## Escherichia coli rimJ – [Ribosomal protein uS5]-alanine N-acetyltransferase

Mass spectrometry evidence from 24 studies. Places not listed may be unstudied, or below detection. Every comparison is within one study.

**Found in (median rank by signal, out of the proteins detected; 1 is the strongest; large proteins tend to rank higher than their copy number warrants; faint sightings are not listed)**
- cultured cells (Escherichia coli with Piromyces finnis) | no. 930 of 1600 (1 study)
- cultured cells (Escherichia coli with Escherichia virus T7) | no. 1300 of 2700 (1 study)
- cultured cells | no. 1200 of 2200 (19 studies, middle half 1100 to 1400)
- biofilm | no. 1300 of 2400 (1 study)

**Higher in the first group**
- periplasmic hGH production (DsbA signal peptide) vs empty vector — Escherichia coli W3110 Δrha cells carrying a rhamnose-inducible expression vector, grown in LB — quantified only in DsbA-hGH (n=3)
- periplasmic hGH production (OmpA signal peptide) vs empty vector — Escherichia coli W3110 Δrha cells carrying a rhamnose-inducible expression vector, grown in LB — quantified only in OmpA-hGH (n=3)

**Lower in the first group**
- recA deletion vs wild type, both treated with ciprofloxacin — Escherichia coli ATCC 25922 cultures in LB medium — 2.1x (n=6)
- glucose plus casamino acids vs glucose only, argR deletion — Escherichia coli BW25113 cells grown in M9 minimal medium — quantified only in argR glucose (n=3)